# MSMEG_0559 (Probable cold shock protein A), Mycolicibacterium smegmatis

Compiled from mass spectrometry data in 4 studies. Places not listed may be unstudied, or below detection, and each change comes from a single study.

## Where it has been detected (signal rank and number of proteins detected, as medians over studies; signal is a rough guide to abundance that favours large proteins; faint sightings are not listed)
- cultured cells; rank 440 of 2700 (4 studies, 220 to 800)

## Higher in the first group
- Mycolicibacterium smegmatis mc2155 altRP operon deletion mutant cultures vs Mycolicibacterium smegmatis mc2155 wild-type cultures; ΔaltRP mutant vs wild type, both zinc-limited: 11x (n=3)

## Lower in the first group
- Mycolicibacterium smegmatis mc2155 altRP deletion mutant complemented with altRP in trans cultures vs Mycolicibacterium smegmatis mc2155 altRP operon deletion mutant cultures; altRP complement vs ΔaltRP mutant, both zinc-limited: 9.3x (n=3)
- Mycolicibacterium smegmatis MC2 155 cultures grown in 7H9 medium; heat shock 45 °C for 3 h vs 37 °C, wild type: 30x (n=3)